**Val-Ala**

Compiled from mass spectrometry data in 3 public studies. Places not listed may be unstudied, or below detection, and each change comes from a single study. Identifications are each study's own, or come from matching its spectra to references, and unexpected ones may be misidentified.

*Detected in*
cultured cells (Eggerthella lenta) [1 study]
cultured cells (Fusobacterium nucleatum) [1 study]
feces (microbial community with Homo sapiens) [1 study]

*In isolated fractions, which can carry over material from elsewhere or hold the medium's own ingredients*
cultured cells, culture medium (Veillonella parvula) [1 study]

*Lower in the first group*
48 h vs 6 h of growth in BHI-R medium — anaerobic liquid cultures of Eggerthella lenta (cells and medium) — 1.6× (n=3)
48 h vs 6 h of growth in CHG-R medium — anaerobic liquid cultures of Eggerthella lenta (cells and medium) — 1.8× (n=3)
48 h vs 6 h of growth in Gifu-R medium — anaerobic liquid cultures of Eggerthella lenta (cells and medium) — 1.5× (n=3)
48 h vs 6 h of growth in Mega-R medium — anaerobic liquid cultures of Eggerthella lenta (cells and medium) — 1.7× (n=3)
compound 25 vs DMSO — magnet-purified trophozoite-stage Plasmodium falciparum 3D7-infected human red blood cells — 1.9× (n=4)